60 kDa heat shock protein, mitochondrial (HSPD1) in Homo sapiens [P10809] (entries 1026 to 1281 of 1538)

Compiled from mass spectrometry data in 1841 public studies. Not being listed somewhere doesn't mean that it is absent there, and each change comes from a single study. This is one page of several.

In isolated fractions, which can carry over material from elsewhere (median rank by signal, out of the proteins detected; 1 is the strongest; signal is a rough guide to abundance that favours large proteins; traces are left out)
• SK-N-AS cells, plasma membrane	no. 41 of 4400 (1 study)
• LNCaP cells, extracellular vesicles	no. 39 of 3800 (1 study)
• SHEP21N cells, membranes	no. 36 of 3200 (1 study)
• glomerulus, cellular fraction	no. 31 of 2300 (1 study)
• liver, low-speed pellet	no. 39 of 3600 (1 study)
• KG-1a cells, SMA-resistant membranes	no. 34 of 2700 (1 study)
• fetal cortex cerebroids, soluble ECM fraction	no. 35 of 2800 (1 study)
• BEAS-2B cells, cytoplasm	no. 41 of 3800 (1 study)
• MIA PaCa-2 cells, membranes	no. 32 of 2300 (1 study)
• spinal cord, synaptoneurosomes	no. 52 of 5500 (1 study)
• naive pluripotent stem cells, chromatin	no. 54 of 5600 (1 study)
• AMO-1 cells, cell surface	no. 37 of 2600 (3 studies, 11 to 40)
• HUVEC, extracellular matrix deposit	no. 30 of 1700 (1 study)
• DOK cells, migrasomes	no. 35 of 2300 (1 study)
• stomach, ultrafiltrate fraction (<10 kDa)	no. 15 of 410 (1 study)
• CD138+ myeloma plasma cells, cell surface	no. 17 of 510 (1 study)
• stomach, ultrafiltrate below 10 kDa	no. 31 of 1700 (1 study)
• fetal cortex cerebroids, cellular CHAPS-soluble fraction	no. 42 of 2700 (1 study)
• SU-DHL-5 cells, chromatin	no. 47 of 3400 (1 study)
• Kelly cells, plasma membrane	no. 48 of 3400 (1 study)
• retinal pigment epithelium, mitochondria-enriched fraction	no. 54 of 4100 (1 study)
• NCI-H2081 cells, culture medium	no. 32 of 1400 (1 study)
• 16HBE14o- cells, microvesicles (Homo sapiens with Mycobacteroides abscessus)	no. 57 of 4500 (1 study)
• Jurkat cells, SMA-resistant membranes	no. 34 of 1500 (1 study)
• angular gyrus, Sarkosyl-soluble fraction	no. 56 of 4000 (1 study)
• HCT116 cells, nucleus	no. 49 of 3100 (4 studies, 5 to 210)
• prostate cancer cells, culture medium	no. 54 of 3600 (2 studies, 32 to 75)
• lung adenocarcinoma cell lines, membranes	no. 42 of 2200 (1 study)
• RPE1 cells, chromatin	no. 62 of 4600 (1 study)
• engineered vascular tissue, soluble extract	no. 83 of 8100 (1 study)
• KM12L4a cells, culture medium	no. 49 of 2700 (1 study)
• HEK293T cells, culture medium	no. 37 of 1600 (1 study)
• Ewing sarcoma xenograft tumors, plasma membrane (Homo sapiens with Mus musculus)	no. 41 of 1800 (1 study)
• SH-SY5Y cells, cell surface	no. 47 of 2300 (1 study)
• HEK293T cells, gel filtration complex fractions	no. 39 of 1500 (1 study)
• U937 cells, culture medium	no. 46 of 2100 (1 study)
• PC-3 cells, extracellular vesicles	no. 61 of 3600 (1 study)
• OMM2.5 cells, extracellular vesicles	no. 41 of 1600 (1 study)
• RS4;11 cells, cell surface	no. 53 of 2600 (1 study)
• pancreatic cancer cell lines, culture medium	no. 56 of 2900 (2 studies, 38 to 74)
• HEK293 cells, nucleus	no. 36 of 1200 (1 study)
• SUP-B15 cells, cell surface	no. 52 of 2300 (1 study)
• MM.1S cells, cell surface	no. 58 of 2900 (1 study)
• IGR37 cells, insoluble secretome fraction	no. 22 of 420 (1 study)
• brain microvascular endothelial cells, culture medium	no. 45 of 1700 (1 study)
• IMR-90 cells, lysosomes	no. 40 of 1300 (1 study)
• colorectal cancer cell lines, culture medium	no. 71 of 4100 (1 study)
• KE-37 cells, centrosomes	no. 61 of 3000 (1 study)
• H522 cells, culture medium	no. 41 of 1300 (1 study)
• HepG2 cells, culture medium	no. 39 of 1100 (1 study)
• hippocampus, RIPA buffer extract	no. 75 of 4200 (1 study)
• myeloma plasma cells, cell surface	no. 54 of 2000 (1 study)
• white matter, extracellular vesicles	no. 72 of 3500 (1 study)
• pancreatic cancer stem cells, culture medium	no. 46 of 1400 (1 study)
• L363 cells, cell surface	no. 67 of 3000 (1 study)
• H1299 cells, extracellular vesicles	no. 32 of 640 (1 study)
• MEG-01 cells, secretome	no. 62 of 2300 (1 study)
• cancer-associated fibroblasts, culture medium	no. 82 of 4100 (1 study)
• liver, RIPA-soluble fraction	no. 62 of 2200 (1 study)
• TOM-1 cells, cell surface	no. 66 of 2300 (1 study)
• virions (Human betaherpesvirus 5 with Homo sapiens)	no. 67 of 2300 (2 studies, 66 to 68)
• omentum, extracellular matrix	no. 38 of 730 (1 study)
• virions (Zaire ebolavirus with Homo sapiens)	no. 83 of 3300 (1 study)
• rhabdomyosarcoma cells, membranes	no. 99 of 4500 (1 study)
• hippocampus, lysis buffer extract	no. 98 of 4300 (1 study)
• pancreatic cancer cells, culture medium	no. 55 of 1300 (1 study)
• SEM cells, cell surface	no. 76 of 2400 (1 study)
• MDS-L cells, nucleus	no. 77 of 2400 (1 study)
• substantia nigra pars compacta, neuromelanin granules	no. 55 of 1200 (1 study)
• K562 cells, lysosomal insoluble fraction	no. 98 of 3600 (1 study)
• HAP1 cells, nucleus	no. 81 of 2400 (1 study)
• brain, total lysate	no. 55 of 1100 (1 study)
• HIPEC cells, extracellular vesicles	no. 80 of 2200 (1 study)
• HEK293 cells, exported nanoparticle-condensate complexes	no. 87 of 2500 (1 study)
• cerebral organoids, extracellular vesicles	no. 62 of 1300 (1 study)
• frontal cortex, aggregate-depleted supernatant	no. 69 of 1500 (1 study)
• activated naive B cells, organelles	no. 39 of 470 (1 study)
• liver, RIPA-insoluble fraction	no. 71 of 1600 (1 study)
• plasma cells, cell surface	no. 110 of 3500 (1 study)
• NB-EBC1 cells, plasma membrane	no. 130 of 5000 (1 study)
• gastric mucus, mucus	no. 57 of 970 (1 study)
• H1299 cells, nuclear inclusions	no. 110 of 3300 (1 study)
• HEK293T cells, microsomes	no. 150 of 6400 (1 study)
• ARH-77 cells, cell surface	no. 92 of 2500 (1 study)
• KU812 cells, RNA-binding proteome	no. 69 of 1400 (1 study)
• kidney tubulointerstitium, extracellular matrix-enriched fraction	no. 73 of 1500 (1 study)
• EBV B lymphoblastoid cells, cell surface	no. 98 of 2700 (1 study)
• BEL-1 cells, cell surface	no. 91 of 2300 (1 study)
• HL-60 cells, SMA-resistant membranes	no. 74 of 1400 (1 study)
• BEAS-2B cells, nucleus	no. 120 of 3600 (1 study)
• neuroblastoma xenograft, plasma membrane	no. 130 of 4300 (1 study)
• NGP cells, plasma membrane	no. 150 of 5500 (1 study)
• foreskin fibroblasts, cytoplasm	no. 160 of 5900 (1 study)
• brain, sarkosyl-insoluble fraction	no. 100 of 2500 (1 study)
• breast, extracellular matrix	no. 49 of 540 (1 study)
• HL-60 cells, nucleus	no. 84 of 1600 (2 studies, 62 to 110)
• frontal cortex, sarkosyl-insoluble fraction	no. 57 of 720 (1 study)
• LoVo cells, extracellular vesicles	no. 95 of 2000 (1 study)
• neuroblastoma tumoroids, culture medium	no. 75 of 1200 (1 study)
• liver, microsomes	no. 130 of 3800 (1 study)
• cerebral cortex, synaptosomes	no. 63 of 840 (1 study)
• HPDE H6c7 cells, culture medium	no. 49 of 510 (1 study)
• LoVo cells, culture medium	no. 100 of 2100 (1 study)
• NALM-6 cells, SMA-resistant membranes	no. 54 of 580 (1 study)
• KBM-7 cells, chromatin	no. 130 of 3200 (1 study)
• H1703 cells, culture medium	no. 75 of 1100 (1 study)
• OVCAR-8 cells, cell surface	no. 83 of 1300 (1 study)
• breast cancer bone metastatic cells, Dact1 condensates	no. 76 of 1100 (1 study)
• brain white matter, myelin	no. 160 of 4600 (1 study)
• T128 cells, cell surface	no. 120 of 2800 (1 study)
• IMR-5 cells, plasma membrane	no. 160 of 4500 (1 study)
• liver, S9 fraction	no. 70 of 850 (1 study)
• 1411H cells, culture medium	no. 76 of 990 (1 study)
• BxPC-3 cells, culture medium	no. 120 of 2600 (1 study)
• Huh7 cells, culture medium	no. 91 of 1400 (1 study)
• BJ fibroblasts, protein aggregates	no. 94 of 1500 (1 study)
• IMR-90 cells, insoluble fraction	no. 210 of 7300 (1 study)
• U2OS cells, SDS-insoluble fraction	no. 78 of 1000 (1 study)
• trophectoderm stem cells, extracellular vesicles	no. 120 of 2300 (1 study)
• intestinal organoids, culture medium	no. 24 of 92 (1 study)
• tumoroids, culture medium	no. 69 of 760 (1 study)
• iPSC-derived astrocytes, culture medium	no. 150 of 3100 (1 study)
• substantia nigra, neuromelanin granules	no. 110 of 1800 (1 study)
• U2OS cells, microtubule-enriched residue	no. 140 of 2800 (1 study)
• MCF-7 cells, culture medium	no. 64 of 580 (1 study)
• Caco-2 cells, culture medium	no. 120 of 2100 (2 studies, 54 to 190)
• HL-60 cells, culture medium	no. 28 of 110 (1 study)
• H1650 cells, culture medium	no. 74 of 730 (1 study)
• HS-5 cells, culture medium	no. 120 of 1900 (1 study)
• appendix, lysosome-enriched fraction	no. 130 of 2100 (1 study)
• SH-SY5Y cells, plasma membrane	no. 190 of 4600 (1 study)
• bronchial epithelial cells, mucus	no. 180 of 4000 (1 study)
• KOPN-8 cells, cell surface	no. 130 of 2100 (1 study)
• IMR-90 cells, soluble fraction	no. 240 of 7100 (1 study)
• pancreatic ductal adenocarcinoma cells, secretome	no. 160 of 3100 (1 study)
• glomerulus, extracellular matrix-enriched fraction	no. 94 of 1100 (1 study)
• bronchial epithelial cells, apical secretome	no. 65 of 500 (1 study)
• SW1573 cells, culture medium	no. 93 of 970 (1 study)
• glioblastoma cells, culture medium	no. 140 of 2300 (2 studies, 140 to 150)
• NBL-S cells, plasma membrane	no. 210 of 4800 (1 study)
• PNT2 cells, membranes	no. 170 of 3000 (1 study)
• retina, RIPA buffer extract	no. 200 of 4600 (1 study)
• HNSCC cell lines, culture medium	no. 170 of 3000 (1 study)
• HEK293 cells, polysome fractions 9-10	no. 170 of 2900 (1 study)
• THP-1 cells, culture medium	no. 140 of 2000 (1 study)
• THP-1 macrophages, lipid droplets	no. 120 of 1600 (1 study)
• skin, amyloid fibril extract	no. 130 of 1900 (1 study)
• brain, extracellular matrix	no. 110 of 1200 (1 study)
• HT-29 cells, extracellular vesicles	no. 150 of 2300 (1 study)
• SK-BR-3 cells, membranes	no. 160 of 2500 (1 study)
• HCT116 cells, culture medium	no. 160 of 2400 (2 studies, 83 to 230)
• HIPEC cells, extracellular vesicles (Homo sapiens with Human betaherpesvirus 5)	no. 150 of 2300 (1 study)
• brain microvessels, microvessels	no. 130 of 1600 (1 study)
• K562 cells, SMA-resistant membranes	no. 88 of 710 (1 study)
• N/TERT keratinocytes, cell surface	no. 180 of 2800 (1 study)
• HPDE cells, culture medium	no. 150 of 2000 (1 study)
• A549 cells, late endosomes (Homo sapiens with Influenza A virus)	no. 280 of 7200 (1 study)
• LS1034 cells, culture medium	no. 260 of 5700 (1 study)
• cerebral cortex, microvessels	no. 270 of 6100 (1 study)
• vascular smooth muscle cells, extracellular matrix	no. 76 of 480 (1 study)
• HUVEC, culture medium	no. 200 of 3100 (1 study)
• T-47D cells, extracellular vesicles	no. 92 of 690 (1 study)
• fibroblasts, cytosol	no. 280 of 6100 (1 study)
• skin, cellular extract	no. 140 of 1500 (1 study)
• circulating angiogenic cells, culture medium	no. 120 of 1100 (1 study)
• retina, lysis buffer extract	no. 240 of 4400 (1 study)
• MDA-MB-231 cells, cytosol	no. 240 of 4200 (1 study)
• HCT116 cells, extracellular vesicles	no. 160 of 1800 (1 study)
• SW480 cells, extracellular vesicles	no. 160 of 2000 (1 study)
• MDA-MB-231 cells, extracellular vesicles	no. 160 of 1900 (3 studies, 58 to 510)
• A549 cells, culture medium	no. 200 of 2900 (2 studies)
• caudate nucleus, extracellular vesicles	no. 110 of 840 (1 study)
• HEK293 cells, polysome fractions 11-20	no. 180 of 2300 (1 study)
• skeletal muscle, mitochondria-enriched fraction	no. 120 of 1100 (1 study)
• BJAB cells, cell surface	no. 120 of 940 (1 study)
• fibroblasts, cytosol (Homo sapiens with Murine respirovirus)	no. 290 of 5900 (1 study)
• DiFi cells, extracellular nanoparticles	no. 140 of 1300 (1 study)
• HEK293 cells, extracellular vesicles	no. 100 of 770 (1 study)
• angular gyrus, sarkosyl-insoluble fraction	no. 330 of 7500 (1 study)
• Brodmann area 39 cortex, sarkosyl-insoluble fraction	no. 130 of 1200 (1 study)
• primary hepatocytes, culture medium	no. 110 of 870 (1 study)
• A431 cells, culture medium	no. 130 of 1100 (1 study)
• bone marrow, extracellular vesicles	no. 120 of 950 (1 study)
• REH cells, cell surface	no. 190 of 2300 (1 study)
• frontal cortex, high-speed pellet	no. 130 of 1100 (1 study)
• B cells, cell surface	no. 77 of 380 (1 study)
• HT-29 cells, culture medium	no. 190 of 2200 (1 study)
• WI-26 fibroblasts, culture medium	no. 180 of 2000 (1 study)
• U2OS cells, nucleus	no. 230 of 3100 (1 study)
• coronary artery endothelial cells, nucleus	no. 140 of 1200 (1 study)
• MCF-7 cells, extracellular vesicles	no. 190 of 2000 (4 studies, 17 to 580)
• SW480 cells, culture medium	no. 250 of 3700 (2 studies, 170 to 340)
• COLO 205 cells, culture medium	no. 200 of 2200 (1 study)
• MIA PaCa-2 cells, culture medium	no. 210 of 2500 (3 studies, 120 to 220)
• REH cells, nucleus	no. 160 of 1400 (1 study)
• Jurkat cells, extracellular vesicles	no. 230 of 3100 (2 studies, 51 to 420)
• RPE1 cells, DNA-protein cross-links	no. 200 of 2200 (1 study)
• MRC-5 cells, extracellular vesicles	no. 120 of 830 (1 study)
• adipose-derived mesenchymal stromal cells, culture medium	no. 260 of 3700 (2 studies, 240 to 280)
• monocyte-derived macrophages, cell surface	no. 130 of 890 (1 study)
• H69AR cells, membranes	no. 130 of 830 (1 study)
• MDA-MB-231 cells, culture medium	no. 230 of 2700 (3 studies, 150 to 240)
• 786-O cells, extracellular vesicles	no. 120 of 690 (1 study)
• THP-1 macrophages, culture medium	no. 140 of 970 (3 studies, 47 to 310)
• HEK293 cells, Sarkosyl-soluble fraction	no. 260 of 3300 (1 study)
• MDA-MB-468 cells, culture medium	no. 220 of 2400 (1 study)
• nasal epithelial cells, mucus	no. 290 of 4000 (1 study)
• HBEC34-KT cells, culture medium	no. 170 of 1400 (1 study)
• stem cells from human exfoliated deciduous teeth, culture medium	no. 210 of 2100 (1 study)
• dermal fibroblasts, extracellular matrix	no. 180 of 1400 (1 study)
• platelets, secretome	no. 200 of 1900 (1 study)
• breast cancer cell lines, culture medium	no. 180 of 1500 (1 study)
• iPSC-derived cardiac fibroblast matrix, decellularized extracellular matrix	no. 360 of 5700 (1 study)
• HT-1197 cells, amyloid fraction	no. 180 of 1500 (1 study)
• NCI-H358 cells in decellularized lung scaffold, extracellular matrix extract (Homo sapiens with Rattus norvegicus)	no. 260 of 3000 (1 study)
• vascular smooth muscle cells, extracellular vesicles	no. 300 of 3900 (1 study)
• bone marrow mesenchymal stromal cells, culture medium	no. 210 of 1900 (1 study)
• lung, soluble fraction	no. 230 of 2300 (1 study)
• 3D bone model, culture medium	no. 240 of 2300 (1 study)
• Expi293F cells, extracellular vesicles	no. 270 of 2900 (1 study)
• B cells, cell surface (Homo sapiens with Human gammaherpesvirus 4)	no. 100 of 410 (1 study)
• primary NK cells, extracellular vesicles	no. 210 of 1700 (1 study)
• RPE-1 cells, cell-derived extracellular matrix	no. 180 of 1200 (1 study)
• blood plasma, extracellular vesicles	no. 220 of 1800 (5 studies, 84 to 300)
• LN-308 cells, culture medium	no. 170 of 1100 (1 study)
• CD4+ T cells, cell surface	no. 110 of 420 (1 study)
• N/TERT keratinocytes, culture medium	no. 140 of 740 (1 study)
• fetal cortex cerebroids, insoluble extracellular matrix fraction	no. 260 of 2500 (1 study)
• engineered vascular tissue, ECM-enriched extract (guanidine)	no. 460 of 7800 (1 study)
• amniotic epithelial cells, culture medium	no. 160 of 890 (1 study)
• HF-TERT fibroblasts, cell surface (Homo sapiens with human cytomegalovirus)	no. 220 of 1700 (1 study)
• amniotic mesenchymal stem cells, culture medium	no. 170 of 970 (1 study)
• prefrontal cortex, extracellular vesicles	no. 160 of 820 (1 study)
• dental pulp stem cells, culture medium	no. 260 of 2300 (1 study)
• CD14+ monocytes, cell surface	no. 120 of 500 (1 study)
• MDA-MB-231 cells, nucleus	no. 370 of 4600 (1 study)
• aortic valve, core matrisome extract	no. 150 of 740 (1 study)
• MHCCLM3 cells, extracellular vesicles	no. 220 of 1500 (1 study)
• keratinocytes, culture medium	no. 210 of 1400 (2 studies, 160 to 260)
• iPSC-derived astrocytes, extracellular vesicles (Homo sapiens with JC polyomavirus)	no. 340 of 3600 (1 study)
• brain microvascular endothelial cells, extracellular vesicles	no. 220 of 1500 (3 studies, 100 to 260)
• HEK293 cells, culture medium	no. 250 of 1900 (2 studies, 160 to 330)
• frontal cortex, extracellular matrix	no. 170 of 900 (1 study)
• spinal cord, insoluble fraction	no. 150 of 690 (1 study)
• iPSC-derived astrocytes, extracellular vesicles	no. 350 of 3600 (1 study)
• Huh7 cells, nucleus	no. 380 of 4200 (1 study)
• Man-13 embryonic stem cells, culture medium	no. 280 of 2300 (1 study)
• HaCaT cells, culture medium	no. 200 of 1200 (2 studies, 120 to 290)
• HEK293T cells, polyG inclusions	no. 140 of 520 (1 study)
• NLF cells, plasma membrane	no. 390 of 4300 (1 study)
• platelets, extracellular vesicles	no. 170 of 810 (1 study)
• hippocampus, extracellular vesicles	no. 180 of 870 (1 study)
• P493-6 cells, membranes	no. 320 of 2700 (1 study)
• H2228 cells, culture medium	no. 230 of 1300 (1 study)
• HEK293 cells, chromatin	no. 420 of 4500 (1 study)
• placental mesenchymal stromal cells, extracellular vesicles	no. 190 of 880 (1 study)